## Human embryonic stem cell-derived hepatic progenitors: HNF4A SUMO-motif point mutant versus wild type at day 9 (1 to 181 of 362)

HNF4A carries a SUMO consensus motif near its C terminus. Lysine 365 and aspartate 367 in this motif were changed to arginine and alanine by CRISPR-assisted editing. The mutant cells still formed hepatoblast-like cells with nuclear HNF4A, but expressed less HNF1A, AFP and CEBPA. Mutant and wild-type clones were compared at day 9 of hepatic differentiation.

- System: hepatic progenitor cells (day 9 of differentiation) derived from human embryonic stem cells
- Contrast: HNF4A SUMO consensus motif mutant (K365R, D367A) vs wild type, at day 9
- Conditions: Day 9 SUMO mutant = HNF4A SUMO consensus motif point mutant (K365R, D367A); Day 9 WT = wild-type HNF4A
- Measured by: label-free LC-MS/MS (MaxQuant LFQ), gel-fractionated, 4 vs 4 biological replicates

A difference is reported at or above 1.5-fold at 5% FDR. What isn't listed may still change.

Of 3240 proteins tested, 150 were higher and 212 lower in “Day 9 SUMO mutant” than in “Day 9 WT”.

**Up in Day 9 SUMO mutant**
Gene,Protein name,Factor,Same direction in,q
UGT3A2,UDP-glucuronosyltransferase 3A2,8-fold,4/4,0.005
ASNS,Asparagine synthetase [glutamine-hydrolyzing],5.4-fold,4/4,0.0005
KIF1A,Kinesin-like protein KIF1A,4.5-fold,4/4,1e-06
EPB41L1,Band 4.1-like protein 1,4.4-fold,4/4,0.002
NQO1,NAD(P)H dehydrogenase [quinone] 1,3.7-fold,4/4,0.0004
DCUN1D5,DCN1-like protein 5,3.1-fold,3/3,0.001
NDRG1,Protein NDRG1,3-fold,4/4,0.002
CCT6A,T-complex protein 1 subunit zeta,2.7-fold,4/4,2e-06
CCT4,T-complex protein 1 subunit delta,2.7-fold,4/4,1e-06
UGT3A1,UDP-glucuronosyltransferase 3A1,2.6-fold,4/4,6e-06
TCP1,T-complex protein 1 subunit alpha,2.6-fold,4/4,3e-06
CCT7,T-complex protein 1 subunit eta,2.5-fold,4/4,4e-06
NEDD4L,E3 ubiquitin-protein ligase NEDD4-like,2.5-fold,4/4,0.0001
SLC19A3,Thiamine transporter 2,2.4-fold,4/4,0.006
GLIPR2,Golgi-associated plant pathogenesis-related protein 1,2.4-fold,4/4,6e-06
GLUL,Glutamine synthetase,2.4-fold,4/4,0.001
CCT2,T-complex protein 1 subunit beta,2.3-fold,4/4,2e-06
CCT3,T-complex protein 1 subunit gamma,2.3-fold,4/4,2e-06
CCT8,T-complex protein 1 subunit theta,2.3-fold,4/4,1e-06
CCT5,T-complex protein 1 subunit epsilon,2.3-fold,4/4,2e-06
CDO1,Cysteine dioxygenase type 1,2.3-fold,4/4,7e-05
CRMP1,Dihydropyrimidinase-related protein 1,2.3-fold,4/4,9e-05
BCL9,B-cell CLL/lymphoma 9 protein,2.3-fold,4/4,0.003
RAB17,Ras-related protein Rab-17,2.3-fold,4/4,0.0002
MAP1A,Microtubule-associated protein 1A,2.2-fold,4/4,2e-05
TUBB3,Tubulin beta-3 chain,2.2-fold,4/4,2e-05
UCHL1,Ubiquitin carboxyl-terminal hydrolase isozyme L1,2.2-fold,4/4,0.001
DYSF,Dysferlin,2.2-fold,4/4,0.001
MCC,Colorectal mutant cancer protein,2.1-fold,4/4,0.0004
AKAP12,A-kinase anchor protein 12,2.1-fold,4/4,1e-05
SPTBN2,"Spectrin beta chain, non-erythrocytic 2",2.1-fold,4/4,3e-05
HMGA1,High mobility group protein HMG-I/HMG-Y,2.1-fold,4/4,0.001
FLNC,Filamin-C,2.1-fold,4/4,2e-06
CKB,Creatine kinase B-type,2.1-fold,4/4,3e-05
SCD5,Stearoyl-CoA desaturase 5,2.1-fold,4/4,0.009
ATP11C,Phospholipid-transporting ATPase IG,2.1-fold,4/4,0.0007
GNPNAT1,Glucosamine 6-phosphate N-acetyltransferase,2-fold,4/4,0.02
CDC42EP4,Cdc42 effector protein 4,2-fold,4/4,0.004
SPR,Sepiapterin reductase,2-fold,4/4,0.0007
CRYM,Ketimine reductase mu-crystallin,2-fold,4/4,8e-05
VIM,Vimentin,2-fold,4/4,0.0006
SPTBN1,"Spectrin beta chain, non-erythrocytic 1",2-fold,4/4,3e-06
ARRB1,Beta-arrestin-1,2-fold,4/4,0.006
PRDX6,Peroxiredoxin-6,2-fold,4/4,0.002
ANO10,Anoctamin-10,2-fold,4/4,0.002
SLC6A6,Sodium- and chloride-dependent taurine transporter,1.9-fold,4/4,0.002
SPTAN1,"Spectrin alpha chain, non-erythrocytic 1",1.9-fold,4/4,4e-06
DPP7,Dipeptidyl peptidase 2,1.9-fold,4/4,0.02
ABCC4,ATP-binding cassette sub-family C member 4,1.9-fold,4/4,0.0003
CALB1,Calbindin,1.9-fold,4/4,0.002
CSNK2A2,Casein kinase II subunit alpha',1.9-fold,4/4,0.0007
EXOC4,Exocyst complex component 4,1.9-fold,4/4,0.02
SCRN1,Secernin-1,1.9-fold,4/4,0.004
GATD3,"Glutamine amidotransferase-like class 1 domain-containing protein 3, mitochondrial",1.9-fold,4/4,0.0001
ALAD,Delta-aminolevulinic acid dehydratase,1.9-fold,4/4,0.0001
AKR1B10,Aldo-keto reductase family 1 member B10,1.9-fold,4/4,4e-05
SERPINB6,Serpin B6,1.9-fold,4/4,4e-05
BLVRB,Flavin reductase (NADPH),1.8-fold,4/4,0.001
PRKCI,Protein kinase C iota type,1.8-fold,4/4,0.01
GLRX,Glutaredoxin-1,1.8-fold,4/4,0.004
CCND2,G1/S-specific cyclin-D2,1.8-fold,4/4,0.03
FLYWCH2,FLYWCH family member 2,1.8-fold,4/4,0.01
TMPO,"Lamina-associated polypeptide 2, isoforms beta/gamma",1.7-fold,4/4,0.001

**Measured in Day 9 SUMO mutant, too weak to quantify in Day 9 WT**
Gene name,Description,Replicates detected
FAHD1,"Oxaloacetate tautomerase FAHD1, mitochondrial",4/4
LRWD1,Leucine-rich repeat and WD repeat-containing protein 1,4/4
RTN1,Reticulon-1,4/4
GPX2,Glutathione peroxidase 2,4/4
SYNJ2,Synaptojanin-2,4/4
EPSTI1,Epithelial-stromal interaction protein 1,4/4
LHFPL2,LHFPL tetraspan subfamily member 2 protein,4/4
RPP40,Ribonuclease P protein subunit p40,4/4
AKR1C1,Aldo-keto reductase family 1 member C1,4/4
VPS45,Vacuolar protein sorting-associated protein 45,4/4
CAPRIN1,Caprin-1,4/4
COBLL1,Cordon-bleu protein-like 1,4/4
SH3TC1,SH3 domain and tetratricopeptide repeat-containing protein 1,4/4
SPG11,Spatacsin,4/4
PDPK1/PDPK2P,3-phosphoinositide-dependent protein kinase 1,4/4
DTNA,Dystrobrevin alpha,4/4
DOCK4,Dedicator of cytokinesis protein 4,4/4

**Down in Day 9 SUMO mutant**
Gene,Protein,Factor,Same direction in,q
ANXA1,Annexin A1,110-fold,3/3,7e-07
XPO5,Exportin-5,13-fold,4/4,0.001
GOLGA2,Golgin subfamily A member 2,7.1-fold,4/4,0.001
POLR2B,DNA-directed RNA polymerase II subunit RPB2,6-fold,4/4,0.02
TBCD,Tubulin-specific chaperone D,5.9-fold,4/4,3e-05
RNF40,E3 ubiquitin-protein ligase BRE1B,5.8-fold,3/3,0.0002
CRABP1,Cellular retinoic acid-binding protein 1,5.6-fold,4/4,7e-06
NAGLU,Alpha-N-acetylglucosaminidase,4.3-fold,4/4,0.008
HSD17B11,Estradiol 17-beta-dehydrogenase 11,4.1-fold,4/4,0.02
ITGA3,Integrin alpha-3,3.8-fold,2/2,0.001
PCDH7,Protocadherin-7,3.7-fold,2/2,0.004
PC,"Pyruvate carboxylase, mitochondrial",3.6-fold,4/4,7e-07
TRIM24,Transcription intermediary factor 1-alpha,3.5-fold,4/4,0.03
KANK4,KN motif and ankyrin repeat domain-containing protein 4,3.4-fold,4/4,0.0004
PTPRF,Receptor-type tyrosine-protein phosphatase F,3.3-fold,3/3,0.004
CTDP1,RNA polymerase II subunit A C-terminal domain phosphatase,3.3-fold,4/4,0.0003
UBE4A,Ubiquitin conjugation factor E4 A,3.1-fold,4/4,0.01
CAT,Catalase,3.1-fold,4/4,3e-06
HSPG2,Basement membrane-specific heparan sulfate proteoglycan core protein,3.1-fold,4/4,1e-05
ALDH4A1,"Delta-1-pyrroline-5-carboxylate dehydrogenase, mitochondrial",3.1-fold,3/3,3e-05
ANPEP,Aminopeptidase N,2.9-fold,4/4,0.005
IGSF3,Immunoglobulin superfamily member 3,2.9-fold,4/4,5e-05
VCAN,Versican core protein,2.9-fold,4/4,4e-06
SLC2A1,"Solute carrier family 2, facilitated glucose transporter member 1",2.9-fold,4/4,0.0003
IGSF1,Immunoglobulin superfamily member 1,2.9-fold,4/4,3e-05
ITGAV,Integrin alpha-V,2.7-fold,4/4,0.01
LRP2,Low-density lipoprotein receptor-related protein 2,2.6-fold,4/4,1e-05
RBM26,RNA-binding protein 26,2.6-fold,2/2,0.0007
ECE1,Endothelin-converting enzyme 1,2.6-fold,4/4,0.009
LAMA1,Laminin subunit alpha-1,2.6-fold,4/4,7e-07
HSD17B2,17-beta-hydroxysteroid dehydrogenase type 2,2.5-fold,4/4,0.001
NASP,Nuclear autoantigenic sperm protein,2.5-fold,4/4,5e-06
WDR44,WD repeat-containing protein 44,2.4-fold,4/4,0.0003
GLUD2,"Glutamate dehydrogenase 2, mitochondrial",2.4-fold,3/3,0.002
SLC16A2,Monocarboxylate transporter 8,2.4-fold,4/4,0.01
RNF185,E3 ubiquitin-protein ligase RNF185,2.4-fold,4/4,0.002
PDGFRA,Platelet-derived growth factor receptor alpha,2.3-fold,4/4,0.002
MCM7,DNA replication licensing factor MCM7,2.3-fold,3/3,0.009
HPDL,4-hydroxyphenylpyruvate dioxygenase-like protein,2.3-fold,4/4,0.001
SEZ6L2,Seizure 6-like protein 2,2.3-fold,2/2,0.01
MFGE8,Lactadherin,2.3-fold,4/4,6e-05
PFDN2,Prefoldin subunit 2,2.3-fold,4/4,0.001
PXMP2,Peroxisomal membrane protein 2,2.2-fold,2/2,0.02
RPLP1,Large ribosomal subunit protein P1,2.2-fold,3/3,0.04
UGP2,UTP--glucose-1-phosphate uridylyltransferase,2.2-fold,4/4,2e-05
SLC12A2,Solute carrier family 12 member 2,2.2-fold,4/4,0.002
AGMAT,"Guanidino acid hydrolase, mitochondrial",2.2-fold,4/4,0.0001
SLC27A2,Long-chain fatty acid transport protein 2,2.2-fold,3/3,0.002
ATP5F1D,"ATP synthase F(1) complex subunit delta, mitochondrial",2.2-fold,3/3,7e-05
CTSC,Dipeptidyl peptidase 1,2.2-fold,4/4,5e-05
ETHE1,"Persulfide dioxygenase ETHE1, mitochondrial",2.2-fold,4/4,0.0006
ISYNA1,Inositol-3-phosphate synthase 1,2.2-fold,4/4,0.002
TBCA,Tubulin-specific chaperone A,2.1-fold,4/4,0.0005
USP7,Ubiquitin carboxyl-terminal hydrolase 7,2.1-fold,4/4,0.003
PTMA,Prothymosin alpha,2.1-fold,4/4,9e-05
SUPT5H,Transcription elongation factor SPT5,2-fold,4/4,0.02
CHKA,Choline kinase alpha,2-fold,3/3,0.03
ABAT,"4-aminobutyrate aminotransferase, mitochondrial",2-fold,4/4,0.0002
APOE,Apolipoprotein E,2-fold,4/4,5e-06
SMC2,Structural maintenance of chromosomes protein 2,2-fold,2/2,0.02
ESYT1,Extended synaptotagmin-1,2-fold,4/4,5e-05
CALM2,Calmodulin,2-fold,4/4,0.004
TSTD1,Thiosulfate:glutathione sulfurtransferase,2-fold,3/3,0.007
FKBP11,Peptidyl-prolyl cis-trans isomerase FKBP11,2-fold,4/4,0.0002

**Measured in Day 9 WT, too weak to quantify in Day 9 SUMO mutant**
Gene,Protein,Replicates detected
STOM,Stomatin,4/4
SNRPG/SNRPGP15,Small nuclear ribonucleoprotein G,4/4
NID1,Nidogen-1,4/4
UBE2D1/UBE2D4,Ubiquitin-conjugating enzyme E2 D1,4/4
S100A6,Protein S100-A6,4/4
CDH1,Cadherin-1,4/4
SUSD2,Sushi domain-containing protein 2,4/4
RBPMS,RNA-binding protein with multiple splicing,4/4
RAB31,Ras-related protein Rab-31,4/4
DUT,"Deoxyuridine 5'-triphosphate nucleotidohydrolase, mitochondrial",4/4
FBLN1,Fibulin-1,4/4
CCDC50,Coiled-coil domain-containing protein 50,4/4
HEATR6,HEAT repeat-containing protein 6,4/4
USP25,Ubiquitin carboxyl-terminal hydrolase 25,4/4
CD47,Leukocyte surface antigen CD47,4/4
RABGAP1L,Rab GTPase-activating protein 1-like,4/4
STAT3,Signal transducer and activator of transcription 3,4/4
RAPGEF1,Rap guanine nucleotide exchange factor 1,4/4
DSG2,Desmoglein-2,4/4
RNF20,E3 ubiquitin-protein ligase BRE1A,4/4
CLN5,Bis(monoacylglycero)phosphate synthase CLN5,4/4
GPC3,Glypican-3,4/4
LGALS1,Galectin-1,4/4
SORL1,Sortilin-related receptor,4/4
MCM3,DNA replication licensing factor MCM3,4/4
STX8,Syntaxin-8,4/4
F5H0B0,,4/4
NDUFS6,"NADH dehydrogenase [ubiquinone] iron-sulfur protein 6, mitochondrial",4/4
MSRB2,"Methionine-R-sulfoxide reductase B2, mitochondrial",4/4
NENF,Neudesin,4/4
KIT,Mast/stem cell growth factor receptor Kit,4/4
TCAF1,TRPM8 channel-associated factor 1,4/4
TMEM70,"Transmembrane protein 70, mitochondrial",4/4
SLC7A8,Large neutral amino acids transporter small subunit 2,4/4
GATC,"Glutamyl-tRNA(Gln) amidotransferase subunit C, mitochondrial",4/4
PTPN14,Tyrosine-protein phosphatase non-receptor type 14,4/4
CALML4,Calmodulin-like protein 4,4/4

All eight subunits of the CCT/TRiC chaperonin are higher in the mutant. Adhesion and extracellular-matrix proteins fall, including integrins alpha-3 and alpha-V, versican and perlecan, and E-cadherin and nidogen-1 were not detected in the mutant. Several changes, such as the lower pyruvate carboxylase, catalase and LRP2, run in the same direction as in the DNA-binding-domain mutant; each genotype is a single clone.